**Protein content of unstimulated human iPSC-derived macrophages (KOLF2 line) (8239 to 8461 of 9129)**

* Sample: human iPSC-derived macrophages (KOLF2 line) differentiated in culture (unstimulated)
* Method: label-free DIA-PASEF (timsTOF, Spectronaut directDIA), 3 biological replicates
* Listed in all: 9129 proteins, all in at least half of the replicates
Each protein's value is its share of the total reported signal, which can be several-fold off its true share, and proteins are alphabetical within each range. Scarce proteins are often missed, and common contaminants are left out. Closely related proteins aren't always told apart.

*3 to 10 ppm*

| Gene name | Accession | Description |
| --- | --- | --- |
| ADAM19 | Q9H013 | Disintegrin and metalloproteinase domain-containing protein 19 |
| ARMCX1 | Q9P291 | Armadillo repeat-containing X-linked protein 1 |
| BAIAP2L1 | Q9UHR4 | BAR/IMD domain-containing adapter protein 2-like 1 |
| BLM | P54132 | RecQ-like DNA helicase BLM |
| DYRK1B | Q9Y463 | Dual specificity tyrosine-phosphorylation-regulated kinase 1B |
| FPR2 | P25090 | N-formyl peptide receptor 2 |
| FYN | P06241 | Tyrosine-protein kinase Fyn |
| HSP90AA4P | Q58FG1 | Putative heat shock protein HSP 90-alpha A4 |
| IFT46 | Q9NQC8 | Intraflagellar transport protein 46 homolog |
| LRRC58 | Q96CX6 | Leucine-rich repeat-containing protein 58 |
| MBTPS1 | Q14703 | Membrane-bound transcription factor site-1 protease |
| MEGF8 | Q7Z7M0 | Multiple epidermal growth factor-like domains protein 8 |
| PABIR2 | Q7Z309 | PABIR family member 2 |
| SIK2 | Q9H0K1 | Serine/threonine-protein kinase SIK2 |
| SLC19A1 | P41440 | Reduced folate transporter |
| SMG6 | Q86US8 | Telomerase-binding protein EST1A |
| TAF5L | O75529 | TAF5-like RNA polymerase II p300/CBP-associated factor-associated factor 65 kDa subunit 5L |
| TMEM132D | Q14C87 | Transmembrane protein 132D |
| TNRC18 | O15417 | Trinucleotide repeat-containing gene 18 protein |
| UBE2T | Q9NPD8 | Ubiquitin-conjugating enzyme E2 T |
| XAF1 | Q6GPH4 | XIAP-associated factor 1 |
| ZBTB33 | Q86T24 | Transcriptional regulator Kaiso |
| ZNF574 | Q6ZN55 | Zinc finger protein 574 |

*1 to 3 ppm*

| Gene | Protein id | Protein name |
| --- | --- | --- |
| AATK | Q6ZMQ8 | Serine/threonine-protein kinase LMTK1 |
| ABCA7 | Q8IZY2 | Phospholipid-transporting ATPase ABCA7 |
| ABCG2 | Q9UNQ0 | Broad substrate specificity ATP-binding cassette transporter ABCG2 |
| ABRAXAS1 | Q6UWZ7 | BRCA1-A complex subunit Abraxas 1 |
| ACER3 | Q9NUN7 | Alkaline ceramidase 3 |
| ADAMTS12 | P58397 | A disintegrin and metalloproteinase with thrombospondin motifs 12 |
| ALKBH6 | Q3KRA9 | Probable RNA/DNA demethylase ALKBH6 |
| ANAPC11 | Q9NYG5 | Anaphase-promoting complex subunit 11 |
| ANGPTL4 | Q9BY76 | Angiopoietin-related protein 4 |
| ANK3 | Q12955 | Ankyrin-3 |
| ANKRD11 | Q6UB99 | Ankyrin repeat domain-containing protein 11 |
| APOBEC3G | Q9HC16 | DNA dC->dU-editing enzyme APOBEC-3G |
| ARL5B | Q96KC2 | ADP-ribosylation factor-like protein 5B |
| ATG10 | Q9H0Y0 | Ubiquitin-like-conjugating enzyme ATG10 |
| ATXN7L3 | Q14CW9 | Ataxin-7-like protein 3 |
| BDP1 | A6H8Y1 | Transcription factor TFIIIB component B'' homolog |
| BPGM | P07738 | Bisphosphoglycerate mutase |
| C1orf52 | Q8N6N3 | UPF0690 protein C1orf52 |
| C2CD3 | Q4AC94 | C2 domain-containing protein 3 |
| C6orf136 | Q5SQH8 | Uncharacterized protein C6orf136 |
| CABIN1 | Q9Y6J0 | Calcineurin-binding protein cabin-1 |
| CARD11 | Q9BXL7 | Caspase recruitment domain-containing protein 11 |
| CBX6 | O95503 | Chromobox protein homolog 6 |
| CCL2 | P13500 | C-C motif chemokine 2 |
| CD86 | P42081 | T-lymphocyte activation antigen CD86 |
| CDC42EP3 | Q9UKI2 | Cdc42 effector protein 3 |
| CEACAM1 | P13688 | Cell adhesion molecule CEACAM1 |
| CENPS | Q8N2Z9 | Centromere protein S |
| CFAP47 | Q6ZTR5 | Cilia- and flagella-associated protein 47 |
| CHST7 | Q9NS84 | Carbohydrate sulfotransferase 7 |
| CHSY3 | Q70JA7 | Chondroitin sulfate synthase 3 |
| CNTN1 | Q12860 | Contactin-1 |
| CSNK1G2 | P78368 | Casein kinase I isoform gamma-2 |
| CTSG | P08311 | Cathepsin G |
| CXCL8 | P10145 | Interleukin-8 |
| DAPP1 | Q9UN19 | Dual adapter for phosphotyrosine and 3-phosphotyrosine and 3-phosphoinositide |
| DCAF16 | Q9NXF7 | DDB1- and CUL4-associated factor 16 |
| DCUN1D4 | Q92564 | DCN1-like protein 4 |
| DEPTOR | Q8TB45 | DEP domain-containing mTOR-interacting protein |
| DES | P17661 | Desmin |
| DIP2C | Q9Y2E4 | Disco-interacting protein 2 homolog C |
| DLG3 | Q92796 | Disks large homolog 3 |
| DNAAF9 | Q5TEA3 | Dynein axonemal assembly factor 9 |
| DNAJC4 | Q9NNZ3 | DnaJ homolog subfamily C member 4 |
| DOP1A | Q5JWR5 | Protein DOP1A |
| DOT1L | Q8TEK3 | Histone-lysine N-methyltransferase, H3 lysine-79 specific |
| DROSHA | Q9NRR4 | Ribonuclease 3 |
| DTD2 | Q96FN9 | D-aminoacyl-tRNA deacylase 2 |
| DTWD1 | Q8N5C7 | tRNA-uridine aminocarboxypropyltransferase 1 |
| DZANK1 | Q9NVP4 | Double zinc ribbon and ankyrin repeat-containing protein 1 |
| E2F3 | O00716 | Transcription factor E2F3 |
| EIF4E3 | Q8N5X7 | Eukaryotic translation initiation factor 4E type 3 |
| EIF5A2 | Q9GZV4 | Eukaryotic translation initiation factor 5A-2 |
| ELP5 | Q8TE02 | Elongator complex protein 5 |
| ERBB2 | P04626 | Receptor tyrosine-protein kinase erbB-2 |
| ESS2 | Q96DF8 | Splicing factor ESS-2 homolog |
| FAM111A | Q96PZ2 | Serine protease FAM111A |
| FAM171A2 | A8MVW0 | Protein FAM171A2 |
| FAM193A | P78312 | Protein FAM193A |
| FAM53C | Q9NYF3 | Protein FAM53C |
| FBXO21 | O94952 | F-box only protein 21 |
| FER | P16591 | Tyrosine-protein kinase Fer |
| FHL1 | Q13642 | Four and a half LIM domains protein 1 |
| FICD | Q9BVA6 | Protein adenylyltransferase FICD |
| FMO4 | P31512 | Dimethylaniline monooxygenase [N-oxide-forming] 4 |
| FZD6 | O60353 | Frizzled-6 |
| FZR1 | Q9UM11 | Fizzy-related protein homolog |
| GLYCTK | Q8IVS8 | Glycerate kinase |
| GPATCH2L | Q9NWQ4 | G patch domain-containing protein 2-like |
| GUCY2C | P25092 | Guanylyl cyclase C |
| HAS1 | Q92839 | Hyaluronan synthase 1 |
| HIF1A | Q16665 | Hypoxia-inducible factor 1-alpha |
| HMG20B | Q9P0W2 | SWI/SNF-related matrix-associated actin-dependent regulator of chromatin subfamily E member 1-related |
| HMGN5 | P82970 | High mobility group nucleosome-binding domain-containing protein 5 |
| HRH1 | P35367 | Histamine H1 receptor |
| IL10RA | Q13651 | Interleukin-10 receptor subunit alpha |
| IMPA2 | O14732 | Inositol monophosphatase 2 |
| INCENP | Q9NQS7 | Inner centromere protein |
| IRS2 | Q9Y4H2 | Insulin receptor substrate 2 |
| JOSD2 | Q8TAC2 | Josephin-2 |
| KATNBL1 | Q9H079 | KATNB1-like protein 1 |
| KCTD2 | Q14681 | BTB/POZ domain-containing protein KCTD2 |
| KDM4C | Q9H3R0 | Lysine-specific demethylase 4C |
| KIAA1143 | Q96AT1 | Uncharacterized protein KIAA1143 |
| KLHL42 | Q9P2K6 | Kelch-like protein 42 |
| L1CAM | P32004 | Neural cell adhesion molecule L1 |
| LAMC2 | Q13753 | Laminin subunit gamma-2 |
| LARP1B | Q659C4 | La-related protein 1B |
| LCMT2 | O60294 | tRNA wybutosine-synthesizing protein 4 |
| LGR4 | Q9BXB1 | Leucine-rich repeat-containing G-protein coupled receptor 4 |
| LRRC28 | Q86X40 | Leucine-rich repeat-containing protein 28 |
| LRRC42 | Q9Y546 | Leucine-rich repeat-containing protein 42 |
| LYSMD1 | Q96S90 | LysM and putative peptidoglycan-binding domain-containing protein 1 |
| LZTS1 | Q9Y250 | Leucine zipper putative tumor suppressor 1 |
| MAFK | O60675 | Transcription factor MafK |
| MEX3A | A1L020 | RNA-binding protein MEX3A |
| MLLT6 | P55198 | Protein AF-17 |
| MMS22L | Q6ZRQ5 | Protein MMS22-like |
| MNT | Q99583 | Max-binding protein MNT |
| MRTFA | Q969V6 | Myocardin-related transcription factor A |
| MUC4 | Q99102 | Mucin-4 |
| MXD1 | Q05195 | Max dimerization protein 1 |
| MYO9A | B2RTY4 | Unconventional myosin-IXa |
| NAA60 | Q9H7X0 | N-alpha-acetyltransferase 60 |
| NAV2 | Q8IVL1 | Neuron navigator 2 |
| NINL | Q9Y2I6 | Ninein-like protein |
| NOCT | Q9UK39 | Nocturnin |
| NRAP | Q86VF7 | Nebulin-related-anchoring protein |
| NSUN7 | Q8NE18 | Putative methyltransferase NSUN7 |
| NUCKS1 | Q9H1E3 | Nuclear ubiquitous casein and cyclin-dependent kinase substrate 1 |
| OCC1 | Q8TAD7 | Overexpressed in colon carcinoma 1 protein |
| OPHN1 | O60890 | Oligophrenin-1 |
| OR8S1 | Q8NH09 | Olfactory receptor 8S1 |
| P2RY11 | Q96G91 | P2Y purinoceptor 11 |
| P4HA3 | Q7Z4N8 | Prolyl 4-hydroxylase subunit alpha-3 |
| PCMTD2 | Q9NV79 | Protein-L-isoaspartate O-methyltransferase domain-containing protein 2 |
| PDE4B | Q07343 | 3',5'-cyclic-AMP phosphodiesterase 4B |
| PDK4 | Q16654 | [Pyruvate dehydrogenase (acetyl-transferring)] kinase isozyme 4, mitochondrial |
| PDZD11 | Q5EBL8 | PDZ domain-containing protein 11 |
| PEX12 | O00623 | Peroxisome assembly protein 12 |
| PHEX | P78562 | Phosphate-regulating neutral endopeptidase PHEX |
| PID1 | Q7Z2X4 | PTB-containing, cubilin and LRP1-interacting protein |
| PIM3 | Q86V86 | Serine/threonine-protein kinase pim-3 |
| PLEKHA8 | Q96JA3 | Pleckstrin homology domain-containing family A member 8 |
| PLEKHM3 | Q6ZWE6 | Pleckstrin homology domain-containing family M member 3 |
| PNPLA7 | Q6ZV29 | Patatin-like phospholipase domain-containing protein 7 |
| POLM | Q9NP87 | DNA-directed DNA/RNA polymerase mu |
| PPP1R3B | Q86XI6 | Protein phosphatase 1 regulatory subunit 3B |
| PPP1R3G | B7ZBB8 | Protein phosphatase 1 regulatory subunit 3G |
| PPP2R3A | Q06190 | Serine/threonine-protein phosphatase 2A regulatory subunit B'' subunit alpha |
| PRMT2 | P55345 | Protein arginine N-methyltransferase 2 |
| PTOV1 | Q86YD1 | Prostate tumor-overexpressed gene 1 protein |
| PTPN22 | Q9Y2R2 | Tyrosine-protein phosphatase non-receptor type 22 |
| RAD51AP1 | Q96B01 | RAD51-associated protein 1 |
| RBMS3 | Q6XE24 | RNA-binding motif, single-stranded-interacting protein 3 |
| RBP1 | P09455 | Retinol-binding protein 1 |
| RCBTB1 | Q8NDN9 | RCC1 and BTB domain-containing protein 1 |
| RELT | Q969Z4 | Tumor necrosis factor receptor superfamily member 19L |
| RFXANK | O14593 | DNA-binding protein RFXANK |
| RGS18 | Q9NS28 | Regulator of G-protein signaling 18 |
| RNF169 | Q8NCN4 | E3 ubiquitin-protein ligase RNF169 |
| RNF19B | Q6ZMZ0 | E3 ubiquitin-protein ligase RNF19B |
| RPS19BP1 | Q86WX3 | Active regulator of SIRT1 |
| RRAD | P55042 | GTP-binding protein RAD |
| S1PR1 | P21453 | Sphingosine 1-phosphate receptor 1 |
| SAMD4A | Q9UPU9 | Protein Smaug homolog 1 |
| SARDH | Q9UL12 | Sarcosine dehydrogenase, mitochondrial |
| SDC2 | P34741 | Syndecan-2 |
| SECTM1 | Q8WVN6 | Secreted and transmembrane protein 1 |
| SELENOS | Q9BQE4 | Selenoprotein S |
| SHCBP1 | Q8NEM2 | SHC SH2 domain-binding protein 1 |
| SHPRH | Q149N8 | E3 ubiquitin-protein ligase SHPRH |
| SINHCAF | Q9NP50 | SIN3-HDAC complex-associated factor |
| SKA1 | Q96BD8 | SKA complex subunit 1 |
| SLC25A14 | O95258 | Brain mitochondrial carrier protein 1 |
| SLC25A28 | Q96A46 | Mitoferrin-2 |
| SLC35F2 | Q8IXU6 | Solute carrier family 35 member F2 |
| SLC38A6 | Q8IZM9 | Solute carrier family 38 member 6 |
| SMYD2 | Q9NRG4 | N-lysine methyltransferase SMYD2 |
| SNAPC4 | Q5SXM2 | snRNA-activating protein complex subunit 4 |
| SNX16 | P57768 | Sorting nexin-16 |
| SPICE1 | Q8N0Z3 | Spindle and centriole-associated protein 1 |
| SPINT2 | O43291 | Kunitz-type protease inhibitor 2 |
| SPRING1 | Q9H741 | SREBP regulating gene protein |
| SPRY4 | Q9C004 | Protein sprouty homolog 4 |
| SPTY2D1 | Q68D10 | Protein SPT2 homolog |
| STAP1 | Q9ULZ2 | Signal-transducing adaptor protein 1 |
| STIMATE | Q86TL2 | Store-operated calcium entry regulator STIMATE |
| STK35 | Q8TDR2 | Serine/threonine-protein kinase 35 |
| SUCNR1 | Q9BXA5 | Succinate receptor 1 |
| TIFA | Q96CG3 | TRAF-interacting protein with FHA domain-containing protein A |
| TLCD1 | Q96CP7 | TLC domain-containing protein 1 |
| TMEM164 | Q5U3C3 | Transmembrane protein 164 |
| TNFRSF1A | P19438 | Tumor necrosis factor receptor superfamily member 1A |
| TOM1L1 | O75674 | TOM1-like protein 1 |
| TOPORS | Q9NS56 | E3 ubiquitin-protein ligase Topors |
| TPGS1 | Q6ZTW0 | Tubulin polyglutamylase complex subunit 1 |
| TRIM7 | Q9C029 | E3 ubiquitin-protein ligase TRIM7 |
| TRIR | Q9BQ61 | Telomerase RNA component interacting RNase |
| TRMT10A | Q8TBZ6 | tRNA methyltransferase 10 homolog A |
| TSC22D2 | O75157 | TSC22 domain family protein 2 |
| TUT4 | Q5TAX3 | Terminal uridylyltransferase 4 |
| UCP2 | P55851 | Dicarboxylate carrier SLC25A8 |
| USP3 | Q9Y6I4 | Ubiquitin carboxyl-terminal hydrolase 3 |
| WASH6P | Q9NQA3 | WAS protein family homolog 6 |
| WDR76 | Q9H967 | WD repeat-containing protein 76 |
| YAP1 | P46937 | Transcriptional coactivator YAP1 |
| YEATS2 | Q9ULM3 | YEATS domain-containing protein 2 |
| ZBTB11 | O95625 | Zinc finger and BTB domain-containing protein 11 |
| ZNF143 | P52747 | Zinc finger protein 143 |
| ZNF189 | O75820 | Zinc finger protein 189 |
| ZNF267 | Q14586 | Zinc finger protein 267 |
| ZNF432 | O94892 | Zinc finger protein 432 |
| ZNF527 | Q8NB42 | Zinc finger protein 527 |
| ZNF616 | Q08AN1 | Zinc finger protein 616 |
| ZNF646 | O15015 | Zinc finger protein 646 |
| ZNF654 | Q8IZM8 | Zinc finger protein 654 |
| ZNF791 | Q3KP31 | Zinc finger protein 791 |
| ZSWIM6 | Q9HCJ5 | Zinc finger SWIM domain-containing protein 6 |
| ZWILCH | Q9H900 | Protein zwilch homolog |